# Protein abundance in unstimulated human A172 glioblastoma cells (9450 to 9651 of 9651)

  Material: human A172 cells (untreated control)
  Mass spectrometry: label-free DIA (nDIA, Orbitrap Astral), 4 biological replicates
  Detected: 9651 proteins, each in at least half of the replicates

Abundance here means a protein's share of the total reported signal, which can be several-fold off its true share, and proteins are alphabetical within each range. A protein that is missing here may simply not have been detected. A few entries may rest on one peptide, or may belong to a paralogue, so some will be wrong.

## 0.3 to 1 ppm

| gene name | protein id |
| --- | --- |
| ABHD17C | Q6PCB6 |
| ADAM23 | O75077 |
| AKAP5 | P24588 |
| ANKRA2 | Q9H9E1 |
| ANO1 | Q5XXA6 |
| ARHGEF4 | Q9NR80 |
| ATPSCKMT | Q6P4H8 |
| ATXN7L3 | Q14CW9 |
| C1orf21 | Q9H246 |
| CACFD1 | Q9UGQ2 |
| CCDC77 | Q9BR77 |
| CCSAP | Q6IQ19 |
| CDK20 | Q8IZL9 |
| CDS1 | Q92903 |
| CEP83 | Q9Y592 |
| CEP85L | Q5SZL2 |
| CFAP418 | Q96NL8 |
| CHD5 | Q8TDI0 |
| CISD3 | P0C7P0 |
| CITED2 | Q99967 |
| COA8 | Q96IL0 |
| DCAF12 | Q5T6F0 |
| DET1 | Q7L5Y6 |
| DNAH9 | Q9NYC9 |
| DNAJC15 | Q9Y5T4 |
| DUSP7 | Q16829 |
| DZIP1L | Q8IYY4 |
| E4F1 | Q66K89 |
| EEF2KMT | Q96G04 |
| ELOVL6 | Q9H5J4 |
| ETAA1 | Q9NY74 |
| F10 | P00742 |
| FAHD2B | Q6P2I3 |
| FAM13B | Q9NYF5 |
| FBF1 | Q8TES7 |
| FBXL5 | Q9UKA1 |
| FLT1 | P17948 |
| FREM3 | P0C091 |
| GADD45B | O75293 |
| GOLGA7B | Q2TAP0 |
| GPR155 | Q7Z3F1 |
| H1-6 | P22492 |
| HOXC9 | P31274 |
| HOXD8 | P13378 |
| HRNR | Q86YZ3 |
| IFT70B | Q8N4P2 |
| IL13RA1 | P78552 |
| INSIG2 | Q9Y5U4 |
| INSYN2B | A6NMK8 |
| JAKMIP2 | Q96AA8 |
| KICS2 | Q96MD2 |
| KIF21B | O75037 |
| KLF12 | Q9Y4X4 |
| KLF4 | O43474 |
| KLHL2 | O95198 |
| KRBOX4 | Q5JUW0 |
| KRT84 | Q9NSB2 |
| LCORL | Q8N3X6 |
| LEPROT | O15243 |
| LINS1 | Q8NG48 |
| LRRK2 | Q5S007 |
| LURAP1L | Q8IV03 |
| LZTS3 | O60299 |
| MAGEA3 | P43357 |
| MAP3K8 | P41279 |
| MAPK8IP1 | Q9UQF2 |
| MFSD14A | Q96MC6 |
| MGAT5B | Q3V5L5 |
| MTF1 | Q14872 |
| MUC1 | P15941 |
| MYNN | Q9NPC7 |
| MYO7A | Q13402 |
| NEMP2 | A6NFY4 |
| NPDC1 | Q9NQX5 |
| NPTXR | O95502 |
| NR1D1 | P20393 |
| NUDT13 | Q86X67 |
| NUPR1 | O60356 |
| NXPE3 | Q969Y0 |
| OGN | P20774 |
| PGBD5 | Q8N414 |
| PLPPR2 | Q96GM1 |
| POMT2 | Q9UKY4 |
| PPM1E | Q8WY54 |
| PRODH | O43272 |
| PRUNE2 | Q8WUY3 |
| PTPN4 | P29074 |
| RAB9B | Q9NP90 |
| RGS16 | O15492 |
| RIMKLB | Q9ULI2 |
| RNF7 | Q9UBF6 |
| ROPN1L | Q96C74 |
| RTN4R | Q9BZR6 |
| RYK | P34925 |
| SEMG1 | P04279 |
| SERAC1 | Q96JX3 |
| SFI1 | A8K8P3 |
| SKIL | P12757 |
| SLC10A7 | Q0GE19 |
| SLC22A4 | Q9H015 |
| SLC22A5 | O76082 |
| SLC39A9 | Q9NUM3 |
| SLC45A1 | Q9Y2W3 |
| SMAGP | Q0VAQ4 |
| SNPH | O15079 |
| SNX22 | Q96L94 |
| SPOPL | Q6IQ16 |
| SPRED3 | Q2MJR0 |
| SRD5A1 | P18405 |
| STC1 | P52823 |
| STIMATE | Q86TL2 |
| STX1A | Q16623 |
| TAS2R31 | P59538 |
| TCEAL9 | Q9UHQ7 |
| THBS4 | P35443 |
| TIAM2 | Q8IVF5 |
| TIMM17A | Q99595 |
| TLCD1 | Q96CP7 |
| TMEM101 | Q96IK0 |
| TMEM106C | Q9BVX2 |
| TMEM134 | Q9H6X4 |
| TMEM183A | Q8IXX5 |
| TNXB | P22105 |
| TSPAN7 | P41732 |
| TTBK2 | Q6IQ55 |
| TTLL1 | O95922 |
| TULP4 | Q9NRJ4 |
| UHMK1 | Q8TAS1 |
| USP31 | Q70CQ4 |
| USP45 | Q70EL2 |
| USP53 | Q70EK8 |
| VCPKMT | Q9H867 |
| WDR25 | Q64LD2 |
| WDR90 | Q96KV7 |
| WTIP | A6NIX2 |
| ZDHHC12 | Q96GR4 |
| ZDHHC21 | Q8IVQ6 |
| ZGRF1 | Q86YA3 |
| ZIM2 | Q9NZV7 |
| ZNF197 | O14709 |
| ZNF213 | O14771 |
| ZNF234 | Q14588 |
| ZNF268 | Q14587 |
| ZNF275 | Q9NSD4 |
| ZNF341 | Q9BYN7 |
| ZNF367 | Q7RTV3 |
| ZNF430 | Q9H8G1 |
| ZNF486 | Q96H40 |
| ZNF490 | Q9ULM2 |
| ZNF557 | Q8N988 |
| ZNF566 | Q969W8 |
| ZNF674 | Q2M3X9 |
| ZNF692 | Q9BU19 |
| ZNF708 | P17019 |
| ZNF77 | Q15935 |
| ZNF773 | Q6PK81 |
| ZNF784 | Q8NCA9 |
| ZNF836 | Q6ZNA1 |
| ZNF85 | Q03923 |
| ZSCAN12 | O43309 |
| ZSWIM5 | Q9P217 |
| ZSWIM7 | Q19AV6 |

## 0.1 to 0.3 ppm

| symbol | accession |
| --- | --- |
| ABCA7 | Q8IZY2 |
| ACVRL1 | P37023 |
| ANKRD9 | Q96BM1 |
| BBS12 | Q6ZW61 |
| C17orf100 | A8MU93 |
| DNAJC27 | Q9NZQ0 |
| E2F7 | Q96AV8 |
| FAM50B | Q9Y247 |
| FSBP | O95073 |
| FSIP1 | Q8NA03 |
| GTF2H2C | Q6P1K8 |
| HSF2 | Q03933 |
| IRAK2 | O43187 |
| MCTS2 | A0A3B3IRV3 |
| MKRN3 | Q13064 |
| NTSR1 | P30989 |
| OTX1 | P32242 |
| RHBDD1 | Q8TEB9 |
| RNF121 | Q9H920 |
| SCML1 | Q9UN30 |
| SIPA1L2 | Q9P2F8 |
| SSR2 | P43308 |
| TESPA1 | A2RU30 |
| TMEM158 | Q8WZ71 |
| TNFRSF1A | P19438 |
| TTLL5 | Q6EMB2 |
| TVP23C | Q96ET8 |
| ZBED4 | O75132 |
| ZNF226 | Q9NYT6 |
| ZNF28 | P17035 |
| ZNF382 | Q96SR6 |
| ZNF484 | Q5JVG2 |
| ZNF496 | Q96IT1 |
| ZNF615 | Q8N8J6 |
| ZNF780A | O75290 |

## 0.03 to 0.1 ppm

| gene | protein id |
| --- | --- |
| KLHDC8B | Q8IXV7 |
| NRXN2 | Q9P2S2 |
| USP27X | A6NNY8 |
| ZBTB46 | Q86UZ6 |
| ZNF142 | P52746 |